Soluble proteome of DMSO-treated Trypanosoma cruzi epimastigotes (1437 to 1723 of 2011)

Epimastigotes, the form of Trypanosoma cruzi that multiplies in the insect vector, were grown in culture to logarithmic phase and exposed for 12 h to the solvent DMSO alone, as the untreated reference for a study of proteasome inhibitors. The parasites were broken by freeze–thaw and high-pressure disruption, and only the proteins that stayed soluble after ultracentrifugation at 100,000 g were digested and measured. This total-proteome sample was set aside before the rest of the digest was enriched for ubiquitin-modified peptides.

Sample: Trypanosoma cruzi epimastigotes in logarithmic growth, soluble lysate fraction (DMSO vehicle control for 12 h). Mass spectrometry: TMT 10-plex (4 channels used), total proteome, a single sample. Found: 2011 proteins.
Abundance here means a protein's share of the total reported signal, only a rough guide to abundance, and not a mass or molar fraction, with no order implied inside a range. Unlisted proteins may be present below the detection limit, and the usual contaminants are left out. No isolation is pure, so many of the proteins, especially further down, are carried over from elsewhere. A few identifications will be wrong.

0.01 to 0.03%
C4B63_102g52 (Probable inactive serine/threonine-protein kinase scy1); C4B63_10g109 (Uncharacterized protein); C4B63_10g155 (Protein LTV1 homolog); C4B63_10g99 (signal peptide peptidase); C4B63_116g14 (Uncharacterized protein); C4B63_11g10 (KIF1-binding protein); C4B63_11g305c (Uncharacterized protein); C4B63_11g32 (conserved hypothetical protein); C4B63_11g60 (CHAP domain containing protein); C4B63_120g41 (Large ribosomal subunit protein uL4m); C4B63_124g23 (beta galactofuranosyl glycosyltransferase); C4B63_128g45 (conserved hypothetical protein); C4B63_128g52 (Uncharacterized protein); C4B63_12g26 (conserved hypothetical protein); C4B63_12g309 (protein transport protein Sec24C); C4B63_12g329 (Uncharacterized protein); C4B63_12g341 (heat shock protein DNAJ); C4B63_13g109 (protein phosphatase 2C-like); C4B63_13g215 (Uncharacterized protein); C4B63_13g230 (Eukaryotic translation initiation factor 6); C4B63_13g243 (intraflagellar transport protein 122B(fragment)); C4B63_13g274 (BILBO1 N-terminal domain-containing protein); C4B63_142g14 (retrotransposon hot spot (RHS) protein).
C4B63_148g26 (Rab11B GTPase); C4B63_14g147 (phosphoribosylpyrophosphate synthetase); C4B63_14g188 (UPF0769 protein C21orf59 homolog B); C4B63_14g190 (Uncharacterized protein); C4B63_14g214 (RNA-editing substrate-binding complex 8 protein HEAT repeats domain-containing protein); C4B63_14g44 (CCR4-NOT transcription complex subunit 10); C4B63_14g61 (conserved hypothetical protein); C4B63_14g85 (DCN1-like protein 2); C4B63_168g17 (YbaK/aminoacyl-tRNA synthetase-associated domain-containing protein); C4B63_16g100 (cytosolic leucyl aminopeptidase); C4B63_17g22 (Ras-related protein Rab4); C4B63_17g251 (coatomer subunit epsilon); C4B63_17g93 (MAF-like septum formation protein); C4B63_184g23 (ribosomal protein L11); C4B63_189g12 (Nucleoporin NUP152); C4B63_18g1141c (Paraflagellar rod component); C4B63_18g1144c (Succinate dehydrogenase cytochrome B subunit); C4B63_18g147 (calmodulin); C4B63_18g153 (T-complex protein 11); C4B63_18g167 (cytochrome p450-like protein); C4B63_18g173 (Uncharacterized protein); C4B63_18g23 (class I nuclease-like protein); C4B63_18g278 (RNA-binding protein).
C4B63_18g279 (C-1-tetrahydrofolate synthase, cytoplasmic); C4B63_18g44 (small GTP-binding protein Rab28); C4B63_19g111 (WD domain, G-beta repeat/Utp13 specific WD40 associated domain containing protein); C4B63_19g230 (calpain-like cysteine peptidase); C4B63_19g264 (C2HC/C3H-type domain-containing protein); C4B63_19g96 (ABC transporter, mitochondrial); C4B63_19g97 (ABC transporter, mitochondrial); C4B63_1g64 (conserved hypothetical protein); C4B63_20g158 (mitochondrial RNA binding protein); C4B63_20g309 (protein phosphatase 2C); C4B63_212g10 (Putative ankyrin-containing lipoprotein Lxx09580); C4B63_21g298c (nuclear transport factor 2); C4B63_22g114 (DnaJ chaperone protein); C4B63_22g68 (rRNA biogenesis protein); C4B63_22g69 (serine/threonine protein phosphatase 2A regulatory subunit); C4B63_22g743c (calpain-like cysteine peptidase); C4B63_233g47c (60S ribosomal protein L36); C4B63_238g14 (Ubiquitin-like domain-containing protein); C4B63_240g5 (trans-sialidase, Group II); C4B63_241g9 (protein kinase A regulatory subunit); C4B63_247g23 (damage-specific DNA binding protein); C4B63_24g1406c (60S ribosomal protein L35); C4B63_24g183 (Engulfment and cell motility domain-containing protein).
C4B63_24g190 (Exportin-7); C4B63_24g191 (deoxyhypusine hydroxylase); C4B63_24g198 (electon transport protein SCO1/SCO2); C4B63_24g280 (Uncharacterized protein); C4B63_258g32 (zinc transporter); C4B63_259g9 (Ran-binding protein); C4B63_25g185 (ATP-dependent RNA helicase); C4B63_267g11 (Uncharacterized protein); C4B63_267g13 (Nuclear protein localization protein 4 homolog); C4B63_26g213 (PH domain-containing protein DDB G0267786); C4B63_26g264 (succinate dehydrogenase); C4B63_26g289 (myo-inositol-1 phosphatase); C4B63_280g13 (protein kinase); C4B63_288g5 (retrotransposon hot spot protein (RHS)); C4B63_28g143 (dynein light chain); C4B63_28g171 (RNA-binding protein 38); C4B63_28g58 (conserved hypothetical protein); C4B63_295g25 (solanesyl-diphosphate synthase); C4B63_2g209 (Present in the outer mitochondrial membrane proteome 6); C4B63_2g226 (Charged multivesicular body protein 1); C4B63_2g296 (AMP deaminase); C4B63_2g318 (C3H1-type domain-containing protein); C4B63_2g352 (nucleolar GTP-binding protein 1(fragment)).
C4B63_2g376 (ribosome assembly protein RRB1); C4B63_2g444 (RRP12 HEAT domain-containing protein); C4B63_2g524 (Charged multivesicular body protein 3); C4B63_2g64 (ATP-grasp domain containing protein); C4B63_2g798 (Putative pentatricopeptide repeat-containing protein At1g19290); C4B63_2g823 (acyl-CoA dehydrogenase); C4B63_2g96 (Double RNA binding domain protein 9); C4B63_31g105 (signal peptidase type I); C4B63_32g16 (conserved hypothetical protein); C4B63_32g200 (Dynein regulatory complex protein 12); C4B63_32g244 (STOP axonemal protein); C4B63_32g47 (RNA-binding protein); C4B63_335g5 (Uncharacterized protein); C4B63_340g2 (ubiquitin-conjugating enzyme E2); C4B63_34g316 (SRP9 domain-containing protein); C4B63_38g152 (tetratricopeptide repeat protein (TPR)); C4B63_38g163 (ADP-ribosylation factor); C4B63_38g63 (conserved hypothetical protein); C4B63_38g80 (conserved hypothetical protein); C4B63_39g324 (aminomethyltransferase, mitochondrial); C4B63_3g1096 (Iron-sulfur assembly protein 2); C4B63_3g1114 (Uncharacterized protein); C4B63_40g124c (60S ribosomal protein L22).
C4B63_40g131 (Uncharacterized protein); C4B63_40g23 (vacuolar protein sorting-associated protein-like); C4B63_41g1061c (ATP synthase subunit); C4B63_41g277 (trans-sialidase, Group II); C4B63_41g81 (UPF0587 protein F46B6.12); C4B63_42g172 (nuclear movement protein); C4B63_42g174 (PDZ domain-containing protein); C4B63_42g184 (fatty-acyl-CoA synthase); C4B63_42g201 (Uncharacterized protein); C4B63_42g244 (Leucine-rich repeat, ribonuclease inhibitor subtype domain-containing protein); C4B63_42g245 (Protein YIPF1 homolog); C4B63_42g49 (Protein aardvark); C4B63_42g81 (DREV methyltransferase); C4B63_43g148 (conserved hypothetical protein); C4B63_43g159 (Present in the outer mitochondrial membrane proteome 19); C4B63_44g132 (multidrug resistance protein E); C4B63_44g169 (Transmembrane emp24 domain-containing protein A); C4B63_44g173 (Nucleoporin); C4B63_45g126 (RNA recognition motif (a.k.a. RRM, RBD, or RNP domain)); C4B63_46g22 (ras-family member, GTP-binding protein); C4B63_46g54 (Dpy-30 motif containing protein); C4B63_47g109 (U2 splicing auxiliary factor); C4B63_47g47 (U3 small nucleolar RNA-interacting protein 2).
C4B63_48g107 (ATP-dependent DEAD/H RNA helicase); C4B63_48g119 (Mucin-associated surface protein (MASP)); C4B63_48g31 (Uncharacterized protein); C4B63_49g110 (kinesin); C4B63_49g169 (Uncharacterized protein); C4B63_49g192 (cysteine peptidase C (CPC)); C4B63_4g147 (Signal recognition particle 19 kDa protein); C4B63_4g322 (Protein XRP2); C4B63_4g477 (Probable ATP-dependent RNA helicase DHX35); C4B63_4g79 (ribosome biogenesis protein); C4B63_4g95 (conserved hypothetical protein); C4B63_4g99 (conserved hypothetical protein); C4B63_528g5 (Uncharacterized protein); C4B63_52g134 (kinesin-like protein); C4B63_52g146 (NLI interacting factor-like phosphatase/TFIIF-stimulated CTD phosphatase); C4B63_54g171 (ADP-ribosylation factor-like 2, arl2); C4B63_54g47 (SNF-7-like protein); C4B63_54g57 (vacuolar ATP synthase subunit d); C4B63_54g64 (AMP-activated protein kinase, gamma regulatory subunit); C4B63_54g70 (NADH-dependent fumarate reductase); C4B63_54g80 (conserved hypothetical protein); C4B63_55g246c (LSM domain-containing protein); C4B63_55g28 (kinesin).
C4B63_55g67 (DNA-directed rna polymerase I largest subunit); C4B63_58g112 (mitochondrial processing peptidase alpha subunit); C4B63_58g117 (Cilia- and flagella-associated protein 20); C4B63_58g137 (Thioesterase domain-containing protein); C4B63_59g129 (MIX protein); C4B63_6g101 (RNA polymerase B subunit RPB8); C4B63_6g214 (2,3-bisphosphoglycerate-independent phosphoglycerate mutase); C4B63_6g433 (Uncharacterized protein); C4B63_6g507 (DNA repair protein RAD51); C4B63_6g521 (DIS3-like exonuclease); C4B63_6g537 (P27 protein); C4B63_6g578 (histone H3); C4B63_70g111 (pumilio-repeat, RNA-binding protein); C4B63_75g49 (ribosomal protein L15); C4B63_75g57 (U3 small nucleolar RNA-associated protein 6); C4B63_76g487c (Uncharacterized protein); C4B63_79g39 (conserved hypothetical protein); C4B63_79g53 (hypoxanthine-guanine phosphoribosyltransferase); C4B63_7g146 (Uncharacterized protein); C4B63_7g356 (serine-palmitoyl-CoA transferase); C4B63_7g361 (phosphomannomutase-like protein); C4B63_7g425 (cell differentiation protein); C4B63_7g74 (centrin).
C4B63_80g34 (proteasome regulatory non-ATPase subunit 7); C4B63_81g50 (sec1-like protein); C4B63_82g96 ((H+)-ATPase G subunit); C4B63_84g23 (conserved hypothetical protein); C4B63_85g55 (fatty acyl CoA syntetase 1); C4B63_85g64 (DNA-damage inducible protein DDI1-like protein); C4B63_86g7 (Parkin coregulated gene protein homolog); C4B63_87g24 (nonspecific lipid-transfer protein); C4B63_87g38 (protein phosphatase 2A, regulatory subunit B); C4B63_89g43 (PITH domain-containing protein); C4B63_8g219 (protein farnesyltransferase); C4B63_8g523 (Uncharacterized protein); C4B63_8g530 (RNA editing 3 terminal uridylyl transferase 2); C4B63_90g47 (UPF0652 protein); C4B63_90g55 (TPR-repeat protein(fragment)); C4B63_91g35; C4B63_93g66 (conserved hypothetical protein); C4B63_93g92 (Myotubularin-related protein); C4B63_97g23 (pumilio/PUF RNA binding protein 2); C4B63_9g1532c (Transmembrane protein); C4B63_9g246 (FtsJ cell division protein); C4B63_9g293 (Mitochondrial-processing peptidase subunit alpha); C4B63_9g488 (Haloacid dehalogenase-like hydrolase).

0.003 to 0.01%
C4B63_10g515 (intraflagellar transport protein 27); C4B63_12g18 (Complex 1 protein (LYR family)); C4B63_12g201 (Uncharacterized protein); C4B63_12g253 (GTP-binding protein); C4B63_13g117 (conserved hypothetical protein); C4B63_13g130 (ER membrane protein complex subunit 3); C4B63_13g332 (RNA-binding protein); C4B63_140g29 (Non-canonical purine NTP phosphatase); C4B63_142g27 (retrotransposon hot spot (RHS) protein); C4B63_14g218 (Pentatricopeptide repeat-containing protein At2g31400, chloroplastic); C4B63_14g39 (conserved hypothetical protein); C4B63_16g324 (WD domain, G-beta repeat/BING4CT (NUC141) domain containing protein); C4B63_16g82 (mannosyl-oligosaccharide 1,2-alpha-mannosidase IB).
C4B63_17g195 (cop-coated vesicle membrane protein p24 precursor); C4B63_17g88 (conserved hypothetical protein); C4B63_17g99 (exportin 1); C4B63_186g10 (G5-interacting protein); C4B63_18g142 (Uncharacterized protein); C4B63_18g282 (reticulon domain protein); C4B63_18g29 (phosphopantothenoylcysteine decarboxylase); C4B63_19g1441c (Stress-response A/B barrel domain-containing protein); C4B63_19g28 (Emopamil binding protein); C4B63_1g135c (Uncharacterized protein); C4B63_20g41 (ATP-dependent RNA helicase); C4B63_22g83 (electron transport protein SCO1/2); C4B63_23g110 (UDP-glucose:glycoprotein glucosyltransferase).
C4B63_24g269 (sec1 family transport protein); C4B63_25g105 (ATP-dependent helicase(fragment)); C4B63_26g303 (Peroxisomal membrane protein PEX16); C4B63_28g29 (conserved hypothetical protein); C4B63_2g177 (UPF0652 protein); C4B63_2g38 (conserved hypothetical protein); C4B63_2g380 (phosphoribosylpyrophosphate synthetase); C4B63_2g392 (HIT-type domain-containing protein); C4B63_2g442 (Mitochondrial SSU ribosomal protein); C4B63_2g451 (Frag1/DRAM/Sfk1 family); C4B63_2g773 (riboflavin kinase); C4B63_30g125 (zinc-finger protein); C4B63_31g60 (delta-adaptin).
C4B63_33g137 (protein phosphatase 1, regulatory subunit); C4B63_35g191 (6-phosphogluconolactonase); C4B63_38g300 (ATP-dependent zinc metallopeptidase); C4B63_397g13 (protein kinase); C4B63_40g114 (glycosyl hydrolase); C4B63_43g142 (mitochondrial structure specific endonuclease I (SSE-1)); C4B63_43g211 (Uncharacterized protein); C4B63_44g168 (monoglyceride lipase); C4B63_44g246 (nucleolar protein); C4B63_46g16 (conserved hypothetical protein); C4B63_47g44 (conserved hypothetical protein); C4B63_49g179 (Uncharacterized protein); C4B63_4g453 (Uncharacterized protein).
C4B63_56g85 (conserved hypothetical protein); C4B63_63g32 (adaptin-related protein-like); C4B63_69g151 (Uncharacterized protein); C4B63_6g405 (Ribosome biogenesis protein BMS1 homolog); C4B63_6g444 (phosphonopyruvate decarboxylase); C4B63_6g582 (Uncharacterized protein); C4B63_70g118 (transcription modulator/accessory protein); C4B63_70g78 (PA domain containing protein); C4B63_79g18 (conserved hypothetical protein); C4B63_7g110 (Uncharacterized protein); C4B63_7g129 (ATP-dependent RNA helicase); C4B63_7g133 (pyroglutamyl-peptidase I); C4B63_7g263 (ribosomal RNA processing protein 6).
C4B63_7g338 (WW domain-containing protein); C4B63_80g54c (tubulin binding cofactor A-like protein); C4B63_86g53 (Kinesin-13 6); C4B63_86g56 (glyceraldehyde-3-phosphate dehydrogenase); C4B63_89g64 (hydroxyacylglutathione hydrolase); C4B63_8g482 (Uncharacterized protein); C4B63_8g490 (RRM domain-containing protein); C4B63_8g494 (Protein ApaG); C4B63_8g54 (conserved hypothetical protein); C4B63_93g75 (Cysteine and histidine-rich domain-containing protein 1); C4B63_97g31 (NADH-ubiquinone oxidoreductase complex I subunit); C4B63_99g106 (monothiol glutaredoxin); C4B63_9g231 (esterase).
C4B63_9g376 (Present in the outer mitochondrial membrane proteome 22); C4B63_9g454 (Uncharacterized protein).